# Whole-cell proteome of human HCT116 colorectal carcinoma cells, wild-type and STIP1 knockout [1-262 of 6291]

HCT116 colorectal carcinoma cells, the parental line together with CRISPR/Cas9 knockout clones lacking the co-chaperone STIP1 (Hop), were lysed and analysed by label-free mass spectrometry. STIP1 is thought to bridge Hsp70 and Hsp90 to pass client proteins between them. In this study its loss reduced proteasome activity through inefficient capping of the core particle but, unexpectedly, improved the cells' ability to prevent aggregation and refold proteins. Combining both genotypes describes the overall protein content of this cell line.

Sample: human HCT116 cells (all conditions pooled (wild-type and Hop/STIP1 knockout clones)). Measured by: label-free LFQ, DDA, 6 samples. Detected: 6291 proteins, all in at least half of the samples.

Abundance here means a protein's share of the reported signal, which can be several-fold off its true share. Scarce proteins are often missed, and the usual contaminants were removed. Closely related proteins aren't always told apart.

| gene name | description | amount (%) |
| --- | --- | --- |
| ACTG1 | Actin, cytoplasmic 2 | 1.8 |
| HSP90AA1 | Heat shock protein HSP 90-alpha | 1.2 |
| KRT8 | Keratin, type II cytoskeletal 8 | 1.1 |
| GAPDH | Glyceraldehyde-3-phosphate dehydrogenase | 1.1 |
| HSPA8 | Heat shock cognate 71 kDa protein | 1.1 |
| ENO1 | Alpha-enolase | 1 |
| HSPD1 | 60 kDa heat shock protein, mitochondrial | 0.99 |
| TUBB4B | Tubulin beta-4B chain | 0.88 |
| EEF2 | Elongation factor 2 | 0.84 |
| H2AC6/H2AC25/H2AC4 | Histone H2A type 1-C | 0.81 |
| HSP90AB1 | Heat shock protein HSP 90-beta | 0.78 |
| EZR | Ezrin | 0.77 |
| PKM | Pyruvate kinase PKM | 0.75 |
| FASN | Fatty acid synthase | 0.72 |
| KRT18 | Keratin, type I cytoskeletal 18 | 0.71 |
| EEF1A1/EEF1A1P5 | Elongation factor 1-alpha 1 | 0.64 |
| TUBA1B | Tubulin alpha-1B chain | 0.61 |
| TPI1 | Triosephosphate isomerase | 0.59 |
| PPIA | Peptidyl-prolyl cis-trans isomerase A | 0.54 |
| H2BC21/H2BC3/H2BC17/… | Histone H2B type 2-E | 0.53 |
| KRT19 | Keratin, type I cytoskeletal 19 | 0.53 |
| ATP5F1B | ATP synthase F(1) complex subunit beta, mitochondrial | 0.5 |
| ANXA2/ANXA2P2 | Annexin A2 | 0.49 |
| PLEC | Plectin | 0.48 |
| H4C1 | Histone H4 | 0.47 |
| HSPA1B/HSPA1A | Heat shock 70 kDa protein 1B | 0.46 |
| ACTN4 | Alpha-actinin-4 | 0.45 |
| MYH9 | Myosin-9 | 0.44 |
| NPM1 | Nucleophosmin | 0.43 |
| NCL | Nucleolin | 0.42 |
| LMNA | Prelamin-A/C | 0.41 |
| HNRNPA2B1 | Heterogeneous nuclear ribonucleoproteins A2/B1 | 0.41 |
| ALDOA | Fructose-bisphosphate aldolase A | 0.41 |
| PRDX1 | Peroxiredoxin-1 | 0.4 |
| P4HB | Protein disulfide-isomerase | 0.39 |
| H1-4/H1-3 | Histone H1.4 | 0.37 |
| HSPA9 | Stress-70 protein, mitochondrial | 0.36 |
| HNRNPK | Heterogeneous nuclear ribonucleoprotein K | 0.35 |
| FLNA | Filamin-A | 0.34 |
| LDHA | L-lactate dehydrogenase A chain | 0.34 |
| AHNAK | Neuroblast differentiation-associated protein AHNAK | 0.34 |
| ANXA1 | Annexin A1 | 0.34 |
| HSPA5 | Endoplasmic reticulum chaperone BiP | 0.33 |
| HSP90B1 | Endoplasmin | 0.32 |
| YWHAZ | 14-3-3 protein zeta/delta | 0.32 |
| PDIA3 | Protein disulfide-isomerase A3 | 0.32 |
| HNRNPU | Heterogeneous nuclear ribonucleoprotein U | 0.3 |
| HSPB1 | Heat shock protein beta-1 | 0.3 |
| TKT | Transketolase | 0.29 |
| CLTC | Clathrin heavy chain 1 | 0.29 |
| HSPE1 | 10 kDa heat shock protein, mitochondrial | 0.29 |
| CCT2 | T-complex protein 1 subunit beta | 0.28 |
| XRCC5 | X-ray repair cross-complementing protein 5 | 0.28 |
| ATP5F1A | ATP synthase F(1) complex subunit alpha, mitochondrial | 0.28 |
| PRKDC | DNA-dependent protein kinase catalytic subunit | 0.27 |
| XRCC6 | X-ray repair cross-complementing protein 6 | 0.26 |
| LRPPRC | Leucine-rich PPR motif-containing protein, mitochondrial | 0.26 |
| HNRNPM | Heterogeneous nuclear ribonucleoprotein M | 0.26 |
| AKAP12 | A-kinase anchor protein 12 | 0.26 |
| CCT5 | T-complex protein 1 subunit epsilon | 0.25 |
| LDHB | L-lactate dehydrogenase B chain | 0.25 |
| PGK1 | Phosphoglycerate kinase 1 | 0.25 |
| RPL4 | Large ribosomal subunit protein uL4 | 0.25 |
| MDH2 | Malate dehydrogenase, mitochondrial | 0.25 |
| CCT3 | T-complex protein 1 subunit gamma | 0.24 |
| HNRNPA1/HNRNPA1L2 | Heterogeneous nuclear ribonucleoprotein A1 | 0.24 |
| PFN1 | Profilin-1 | 0.24 |
| CALM3/CALM2/CALM1 | Calmodulin-3 | 0.24 |
| VCP | Transitional endoplasmic reticulum ATPase | 0.23 |
| CALR | Calreticulin | 0.23 |
| KPNB1 | Importin subunit beta-1 | 0.23 |
| CCT8 | T-complex protein 1 subunit theta | 0.22 |
| UBA1 | Ubiquitin-like modifier-activating enzyme 1 | 0.21 |
| CCT4 | T-complex protein 1 subunit delta | 0.21 |
| CKB | Creatine kinase B-type | 0.21 |
| ILF3 | Interleukin enhancer-binding factor 3 | 0.2 |
| NME2 | Nucleoside diphosphate kinase B | 0.2 |
| SYNCRIP | Heterogeneous nuclear ribonucleoprotein Q | 0.19 |
| PHB1 | Prohibitin 1 | 0.19 |
| DHX9 | ATP-dependent RNA helicase A | 0.19 |
| GPI | Glucose-6-phosphate isomerase | 0.19 |
| CCT6A | T-complex protein 1 subunit zeta | 0.19 |
| TUBB | Tubulin beta chain | 0.18 |
| TLN1 | Talin-1 | 0.18 |
| EIF4A1 | Eukaryotic initiation factor 4A-I | 0.18 |
| HNRNPH1 | Heterogeneous nuclear ribonucleoprotein H | 0.18 |
| DYNC1H1 | Cytoplasmic dynein 1 heavy chain 1 | 0.18 |
| TUFM | Elongation factor Tu, mitochondrial | 0.17 |
| HSPA4 | Heat shock 70 kDa protein 4 | 0.17 |
| CFL1 | Cofilin-1 | 0.17 |
| LGALS1 | Galectin-1 | 0.17 |
| TCP1 | T-complex protein 1 subunit alpha | 0.17 |
| MATR3 | Matrin-3 | 0.17 |
| RPL6 | Large ribosomal subunit protein eL6 | 0.17 |
| TRIM28 | Transcription intermediary factor 1-beta | 0.16 |
| HSPH1 | Heat shock protein 105 kDa | 0.16 |
| PTBP1 | Polypyrimidine tract-binding protein 1 | 0.16 |
| HNRNPA3 | Heterogeneous nuclear ribonucleoprotein A3 | 0.16 |
| PCBP1 | Poly(rC)-binding protein 1 | 0.16 |
| PARP1 | Poly [ADP-ribose] polymerase 1 | 0.16 |
| HNRNPL | Heterogeneous nuclear ribonucleoprotein L | 0.16 |
| PLIN3 | Perilipin-3 | 0.16 |
| RPLP2 | Large ribosomal subunit protein P2 | 0.16 |
| CCT7 | T-complex protein 1 subunit eta | 0.15 |
| LMNB1 | Lamin-B1 | 0.15 |
| EPRS1 | Bifunctional glutamate/proline--tRNA ligase | 0.15 |
| MKI67 | Proliferation marker protein Ki-67 | 0.15 |
| RPSA | Small ribosomal subunit protein uS2 | 0.15 |
| PDIA4 | Protein disulfide-isomerase A4 | 0.15 |
| DDX5 | Probable ATP-dependent RNA helicase DDX5 | 0.15 |
| RPS3A | Small ribosomal subunit protein eS1 | 0.15 |
| SOD1 | Superoxide dismutase [Cu-Zn] | 0.15 |
| VCL | Vinculin | 0.15 |
| KHSRP | Far upstream element-binding protein 2 | 0.15 |
| GSTP1 | Glutathione S-transferase P | 0.14 |
| GANAB | Neutral alpha-glucosidase AB | 0.14 |
| LRRC59 | Leucine-rich repeat-containing protein 59 | 0.14 |
| PCNA | Proliferating cell nuclear antigen | 0.14 |
| IQGAP1 | Ras GTPase-activating-like protein IQGAP1 | 0.14 |
| CANX | Calnexin | 0.13 |
| EIF5A/EIF5AL1 | Eukaryotic translation initiation factor 5A-1 | 0.13 |
| RPL7 | Large ribosomal subunit protein uL30 | 0.13 |
| PARK7 | Parkinson disease protein 7 | 0.13 |
| HNRNPF | Heterogeneous nuclear ribonucleoprotein F | 0.13 |
| RACK1 | Small ribosomal subunit protein RACK1 | 0.13 |
| FLNB | Filamin-B | 0.13 |
| DDX21 | Nucleolar RNA helicase 2 | 0.13 |
| HNRNPC | Heterogeneous nuclear ribonucleoprotein C | 0.13 |
| NASP | Nuclear autoantigenic sperm protein | 0.13 |
| RPS12 | Small ribosomal subunit protein eS12 | 0.13 |
| RPLP1 | Large ribosomal subunit protein P1 | 0.13 |
| RPL12 | Large ribosomal subunit protein uL11 | 0.13 |
| EEF1D | Elongation factor 1-delta | 0.13 |
| PABPC1 | Polyadenylate-binding protein 1 | 0.12 |
| G3BP1 | Ras GTPase-activating protein-binding protein 1 | 0.12 |
| ANXA5 | Annexin A5 | 0.12 |
| HNRNPD | Heterogeneous nuclear ribonucleoprotein D0 | 0.12 |
| C1QBP | Complement component 1 Q subcomponent-binding protein, mitochondrial | 0.12 |
| SHMT2 | Serine hydroxymethyltransferase, mitochondrial | 0.12 |
| HMGB1/HMGB1P1 | High mobility group protein B1 | 0.12 |
| ATP1A1 | Sodium/potassium-transporting ATPase subunit alpha-1 | 0.12 |
| IMPDH2 | Inosine-5'-monophosphate dehydrogenase 2 | 0.12 |
| STIP1 | Stress-induced-phosphoprotein 1 | 0.12 |
| PSMD2 | 26S proteasome non-ATPase regulatory subunit 2 | 0.12 |
| MYL6 | Myosin light polypeptide 6 | 0.12 |
| PPP2R1A | Serine/threonine-protein phosphatase 2A 65 kDa regulatory subunit A alpha isoform | 0.12 |
| ACLY | ATP-citrate synthase | 0.12 |
| PRPF8 | Pre-mRNA-processing-splicing factor 8 | 0.12 |
| SPTAN1 | Spectrin alpha chain, non-erythrocytic 1 | 0.12 |
| PGAM1 | Phosphoglycerate mutase 1 | 0.12 |
| EIF3A | Eukaryotic translation initiation factor 3 subunit A | 0.12 |
| PAICS | Bifunctional phosphoribosylaminoimidazole carboxylase/phosphoribosylaminoimidazole succinocarboxamide synthetase | 0.12 |
| EEF1G | Elongation factor 1-gamma | 0.11 |
| CPOX | Oxygen-dependent coproporphyrinogen-III oxidase, mitochondrial | 0.11 |
| HYOU1 | Hypoxia up-regulated protein 1 | 0.11 |
| HMGB2 | High mobility group protein B2 | 0.11 |
| SFPQ | Splicing factor, proline- and glutamine-rich | 0.11 |
| DDX39B | Spliceosome RNA helicase DDX39B | 0.11 |
| SF3B1 | Splicing factor 3B subunit 1 | 0.11 |
| RPL3 | Large ribosomal subunit protein uL3 | 0.11 |
| LMNB2 | Lamin-B2 | 0.11 |
| PA2G4 | Proliferation-associated protein 2G4 | 0.11 |
| GCN1 | Stalled ribosome sensor GCN1 | 0.11 |
| NONO | Non-POU domain-containing octamer-binding protein | 0.11 |
| ACTC1/ACTA1 | Actin, alpha cardiac muscle 1 | 0.11 |
| RPLP0/RPLP0P6 | Large ribosomal subunit protein uL10 | 0.11 |
| DKFZp686J1372 | Epididymis luminal protein 189 | 0.11 |
| NPEPPS | Puromycin-sensitive aminopeptidase | 0.11 |
| EEF1A2 | Elongation factor 1-alpha 2 | 0.11 |
| NUMA1 | Nuclear mitotic apparatus protein 1 | 0.11 |
| CLIC1 | Chloride intracellular channel protein 1 | 0.11 |
| RPL17 | Large ribosomal subunit protein uL22 | 0.11 |
| SET | Protein SET | 0.11 |
| SFN | 14-3-3 protein sigma | 0.11 |
| ANXA3 | Annexin A3 | 0.11 |
| EEF1B2 | Elongation factor 1-beta | 0.11 |
| VARS1 | Valine--tRNA ligase | 0.11 |
| PRDX6 | Peroxiredoxin-6 | 0.1 |
| AARS1 | Alanine--tRNA ligase, cytoplasmic | 0.1 |
| AHCY | Adenosylhomocysteinase | 0.1 |
| HSP90AB2P | Putative heat shock protein HSP 90-beta 2 | 0.1 |
| TPR | Nucleoprotein TPR | 0.1 |
| SNRNP200 | U5 small nuclear ribonucleoprotein 200 kDa helicase | 0.1 |
| IPO5 | Importin-5 | 0.1 |
| KHDRBS1 | KH domain-containing, RNA-binding, signal transduction-associated protein 1 | 0.1 |
| MTHFD1 | C-1-tetrahydrofolate synthase, cytoplasmic | 0.1 |
| PRDX3 | Thioredoxin-dependent peroxide reductase, mitochondrial | 0.1 |
| GART | Trifunctional purine biosynthetic protein adenosine-3 | 0.1 |
| PPIB | Peptidyl-prolyl cis-trans isomerase B | 0.098 |
| RBBP7 | Histone-binding protein RBBP7 | 0.098 |
| RPL10A | Large ribosomal subunit protein uL1 | 0.097 |
| TOP1 | DNA topoisomerase 1 | 0.097 |
| SPTBN1 | Spectrin beta chain, non-erythrocytic 1 | 0.095 |
| YWHAE | 14-3-3 protein epsilon | 0.095 |
| RAN | GTP-binding nuclear protein Ran | 0.094 |
| MAP4 | Microtubule-associated protein 4 | 0.092 |
| CAND1 | Cullin-associated NEDD8-dissociated protein 1 | 0.092 |
| PCBP2 | Poly(rC)-binding protein 2 | 0.092 |
| RPS4X | Small ribosomal subunit protein eS4, X isoform | 0.092 |
| SF3B2 | Splicing factor 3B subunit 2 | 0.092 |
| KPNA2 | Importin subunit alpha-1 | 0.092 |
| ITGB1 | Integrin beta-1 | 0.091 |
| FABP5 | Fatty acid-binding protein 5 | 0.091 |
| PDIA6 | Protein disulfide-isomerase A6 | 0.091 |
| COX5A | Cytochrome c oxidase subunit 5A, mitochondrial | 0.09 |
| RBBP4 | Histone-binding protein RBBP4 | 0.09 |
| H3C15 | Histone H3.2 | 0.089 |
| RPL5 | Large ribosomal subunit protein uL18 | 0.089 |
| TXNDC5 | Thioredoxin domain-containing protein 5 | 0.088 |
| RPL18 | Large ribosomal subunit protein eL18 | 0.088 |
| TRAP1 | Heat shock protein 75 kDa, mitochondrial | 0.088 |
| TMPO | Lamina-associated polypeptide 2, isoform alpha | 0.088 |
| RPS7 | Small ribosomal subunit protein eS7 | 0.088 |
| SLC25A6 | ADP/ATP translocase 3 | 0.088 |
| ALYREF | THO complex subunit 4 | 0.087 |
| CS | Citrate synthase, mitochondrial | 0.086 |
| YWHAQ | 14-3-3 protein theta | 0.086 |
| CSE1L | Exportin-2 | 0.086 |
| MCM4 | DNA replication licensing factor MCM4 | 0.085 |
| VDAC1 | Non-selective voltage-gated ion channel VDAC1 | 0.084 |
| BTF3 | Transcription factor BTF3 | 0.084 |
| PPA1 | Inorganic pyrophosphatase | 0.084 |
| EIF3C/EIF3CL | Eukaryotic translation initiation factor 3 subunit C | 0.084 |
| ITGB4 | Integrin beta-4 | 0.084 |
| RPS19 | Small ribosomal subunit protein eS19 | 0.084 |
| APEX1 | DNA repair nuclease/redox regulator APEX1 | 0.083 |
| RPL7A | Large ribosomal subunit protein eL8 | 0.083 |
| S100A6 | Protein S100-A6 | 0.082 |
| DDX3X/DDX3Y | ATP-dependent RNA helicase DDX3X | 0.082 |
| PHGDH | D-3-phosphoglycerate dehydrogenase | 0.082 |
| RPS5 | Small ribosomal subunit protein uS7 | 0.082 |
| SLC3A2 | Amino acid transporter heavy chain SLC3A2 | 0.082 |
| TUBB8 | Tubulin beta-8 chain | 0.081 |
| RPN1 | Dolichyl-diphosphooligosaccharide--protein glycosyltransferase subunit 1 | 0.081 |
| NUDC | Nuclear migration protein nudC | 0.081 |
| RPS3 | Small ribosomal subunit protein uS3 | 0.081 |
| FUS | RNA-binding protein FUS | 0.08 |
| RPS15 | Small ribosomal subunit protein uS19 | 0.08 |
| TXN | Thioredoxin | 0.08 |
| CTNNA1 | Catenin alpha-1 | 0.079 |
| MYOF | Myoferlin | 0.079 |
| UQCRC1 | Cytochrome b-c1 complex subunit 1, mitochondrial | 0.078 |
| RANBP1 | Ran-specific GTPase-activating protein | 0.078 |
| EIF4G1 | Eukaryotic translation initiation factor 4 gamma 1 | 0.078 |
| ATIC | Bifunctional purine biosynthesis protein ATIC | 0.078 |
| CAP1 | Adenylyl cyclase-associated protein 1 | 0.077 |
| PGD | 6-phosphogluconate dehydrogenase, decarboxylating | 0.077 |
| SND1 | Staphylococcal nuclease domain-containing protein 1 | 0.077 |
| EFTUD2 | 116 kDa U5 small nuclear ribonucleoprotein component | 0.076 |
| RPL13 | Large ribosomal subunit protein eL13 | 0.076 |
| BSG | Basigin | 0.076 |
| RPS2 | Small ribosomal subunit protein uS5 | 0.076 |
| HMGA1 | High mobility group protein HMG-I/HMG-Y | 0.076 |
| ACTN1 | Alpha-actinin-1 | 0.076 |
| RANBP2 | E3 SUMO-protein ligase RanBP2 | 0.076 |
| ST13/ST13P5/ST13P4 | Hsc70-interacting protein | 0.076 |
| RPS17 | Small ribosomal subunit protein eS17 | 0.075 |
| CAD | Multifunctional protein CAD | 0.075 |
| PRDX2 | Peroxiredoxin-2 | 0.075 |
| USP5 | Ubiquitin carboxyl-terminal hydrolase 5 | 0.075 |
| STOML2 | Stomatin-like protein 2, mitochondrial | 0.075 |
| PSAP | Prosaposin | 0.074 |

Besides actin, glycolytic enzymes and Hsp90/Hsc70 chaperones, the simple-epithelium keratins KRT8, KRT18 and KRT19 and the microvillus linker ezrin rank near the top, as expected for an intestinal epithelial carcinoma line. Fatty acid synthase is also among the most abundant proteins.